Serum metabolites of children in Burkina Faso before malaria infection, negative-ion reversed-phase LC-MS (rows 1–142 of 285)

Children aged 5 to 12 from a malaria-endemic district in Burkina Faso gave serum at enrolment, when tests showed no Plasmodium falciparum infection. Methanol extracts of the serum were analysed by reversed-phase liquid chromatography-mass spectrometry in negative ion mode, which captures acidic compounds such as fatty acids, bile acids and sulfated conjugates.

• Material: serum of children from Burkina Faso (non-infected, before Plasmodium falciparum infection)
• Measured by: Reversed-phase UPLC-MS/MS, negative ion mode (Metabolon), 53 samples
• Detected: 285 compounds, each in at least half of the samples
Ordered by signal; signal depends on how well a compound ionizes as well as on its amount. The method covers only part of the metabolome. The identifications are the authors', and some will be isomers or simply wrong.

Palmitic acid; Oleic acid or Vaccenic acid; Stearic acid; Linoleic acid; p-Cresol sulfate; Arachidonic acid; Uric acid; Sulfate (tentative); Palmitoleic acid; 1,5-Anhydroglucitol; Myristic acid; Phenol sulfate.
Histidine; 4-Methyl-2-oxopentanoic acid; Hippuric acid; Pyroglutamic acid; FA 18:3; Glycochenodeoxycholic acid; Oxalic acid; Malic acid; 4-Vinylphenol sulfate; FA 17:0; Indoxyl sulfate; 3-Methyl-2-oxopentanoic acid.
FA 20:3; FA 20:1; Uridine; DHA; FA 20:0; FA 20:2; 12-HETE; 2-Hydroxypalmitic acid; Hypoxanthine; Glycocholic acid; 4-Methylcatechol sulfate; FA 22:5.
Phenylacetylglutamine; Catechol sulfate; Aconitic acid; Octadecenedioic acid; 4-Allylphenol sulfate; 2,6-Dihydroxybenzoic acid; FA 10:0; FA 14:1; 3-Methyl-2-oxobutanoic acid; Indolepropionic acid; FA 22:4; FA 17:1.
FA 8:0; CMPF (tentative); Pseudouridine; 3-(4-Hydroxyphenyl)lactic acid; Glycolithocholic acid sulfate (tentative); Fibrinopeptide B (1-11) (tentative); 2-Hydroxystearic acid; FA 14:2 (tentative); 3-Phenylpropanoic acid; Indolelactic acid; 12-HHTrE; EPA.
Benzoic acid; Glycocholenic acid sulfate (tentative); Isovaleric acid; N-Acetylthreonine; Pantothenic acid; FA 10:1 (tentative); FA 6:0; Nonadecanoic acid; Glycerol; Tartronic acid; 3-Hydroxyoleic acid (tentative); 13-HODE or 9-HODE.
Indoleacetic acid; 7alpha-Hydroxy-3-oxo-4-cholestenoic acid; 5,6-Dihydrouridine; Guaiacol sulfate; 3-Hydroxyisovaleric acid; FA 16:2; Taurochenodeoxycholic acid; 2-Hydroxydecanoic acid; Inosine; FA 11:1; DHEA sulfate; FA 12:1: found in 52 of 53.
CMPF; Valeric acid; 2,3-Dihydroxy-5-methylthio-4-pentenoic acid (tentative); FA 12:2 (tentative); FA 7:0; Fibrinopeptide A, des-ala(1) (tentative); Glycochenodeoxycholic acid 3-sulfate; FA 22:1; Thromboxane B2; Pregnenediol sulfate (tentative); 4-Pyridoxic acid; 3-Hydroxydecanoic acid.
Glu-Gly-Asn-Val (tentative); N-delta-Acetylornithine; Octadecadienedioic acid (tentative); Fibrinopeptide B (1-13) (tentative); 2,3-Dihydroxy-2-methylbutyric acid; Glycoursodeoxycholic acid; 3-Hydroxyoctanoic acid; N-Formylmethionine; o-Cresol sulfate; N-Acetyltaurine; Pregnenetriol disulfate (tentative); Phenyllactic acid.
N-Acetylaspartic acid; Fibrinopeptide B (1-12) (tentative); Androstenediol disulfate; Fibrinopeptide A (2-15) (tentative); O-Sulfotyrosine; Taurocholic acid; Cortisol; Hexadecanedioic acid; Glycodeoxycholic acid 3-sulfate; 4-Ethylphenyl sulfate; Hydroxy-CMPF (tentative); 3-Hydroxydodecanoic acid.
2-Naphthol sulfate; Cinnamoylglycine; Octadecanedioic acid; 6-Hydroxyindole sulfate; Glycomuricholic acid (tentative); 16alpha-Hydroxy-DHEA 3-sulfate; 9,10-DiHOME; 3-Hydroxy-2-ethylpropionic acid; S-Methylcysteine; 4-Hydroxyhippuric acid; Pregnenetriol sulfate (tentative); N-Acetyl-beta-alanine.
3beta,7alpha-Dihydroxy-5-cholestenoic acid; N-Acetylmethionine; Cholic acid; 3-Hydroxyhippuric acid; 5-Methyluridine; 3beta-Hydroxy-5-cholestenoic acid; 3-Hydroxypyridine sulfate; 2-Methylcitric acid or Homocitric acid: found in 52 of 53; FA 22:2; Taurocholenate sulfate (tentative).

Free fatty acids lead the list, chiefly palmitic, oleic, stearic and linoleic acids, followed by gut microbial products such as p-cresol sulfate, phenol sulfate and indoxyl sulfate, and by uric acid. Fibrinopeptides and platelet-derived eicosanoids such as 12-HETE and thromboxane B2 are detected because serum is made by letting blood clot.